Saccharomyces cerevisiae Nucleolar protein 19 (NOP19)

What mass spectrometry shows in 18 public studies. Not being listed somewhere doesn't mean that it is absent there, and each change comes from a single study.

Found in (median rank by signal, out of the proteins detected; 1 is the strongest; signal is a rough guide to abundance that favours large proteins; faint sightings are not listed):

cultured cells; rank 1800 of 4100 (9 studies, middle half 1400 to 1900)

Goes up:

Saccharomyces cerevisiae cells | 2 h recovery vs YPE growth, wild type | 1.8x (n=3)

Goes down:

wild-type Saccharomyces cerevisiae cells grown in SCD medium | rpn4 deletion vs wild type, both untreated | 1.6x (n=4)
chromatin fraction of alpha-factor G1-arrested Saccharomyces cerevisiae cells | Zeocin vs untreated, in wild-type cells | 1.4x (n=3)
Saccharomyces cerevisiae anchor-away strain cells | 42 °C for 30 min vs 25 °C, control strain | 2.9x (n=3)
whole-cell homogenate of Saccharomyces cerevisiae (strain SSY122) cells grown in SCD medium | 2 ug/ml tunicamycin (3 h) vs untreated | quantified only in untreated (n=3)

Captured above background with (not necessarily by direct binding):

anti-GFP pull-downs from phosphate-starved Saccharomyces cerevisiae cells | GFP-Atg11 pull-down vs GFP alone | 2x (n=4)

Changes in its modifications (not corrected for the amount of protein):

S163 phosphorylation (P53317): Saccharomyces cerevisiae BY4741 cells | starvation vs exponential growth | quantified only in Exponential (n=2)
S165 phosphorylation (P53317): Saccharomyces cerevisiae cells grown in synthetic dextrose complete medium | rapamycin for 1 h vs untreated, in npr1 deletion cells | 2x lower (n=3)
S165 phosphorylation (P53317): Saccharomyces cerevisiae wild-type cells grown in synthetic dextrose complete medium | nitrogen starvation vs exponential growth, wild type | 2.2x lower (n=6)
S165 phosphorylation (P53317): Saccharomyces cerevisiae BY4741 cells | starvation vs exponential growth | 9.8x lower (n=2)